Glycine max LOC100788796, Cytochrome b5 heme-binding domain-containing protein

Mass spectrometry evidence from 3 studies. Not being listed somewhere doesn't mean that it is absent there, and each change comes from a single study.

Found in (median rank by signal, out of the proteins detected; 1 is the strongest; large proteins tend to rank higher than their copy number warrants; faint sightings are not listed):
• root [no. 1800 of 5500 (1 study)]
• radicle [no. 1900 of 3100 (1 study)]
• leaf [no. 4300 of 7200 (1 study)]